# Rattus norvegicus Mfsd4b1 – Major facilitator superfamily domain containing 4B2 like 1

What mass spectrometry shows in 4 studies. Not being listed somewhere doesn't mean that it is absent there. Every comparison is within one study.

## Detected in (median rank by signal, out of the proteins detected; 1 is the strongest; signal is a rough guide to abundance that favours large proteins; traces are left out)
- kidney [#880 of 6200 (4 studies, 660 to 2600)]
- urine [#640 of 1900 (1 study)]

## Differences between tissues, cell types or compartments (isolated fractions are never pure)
- Rattus norvegicus; lung vs kidney: quantified only in kidney (n=4)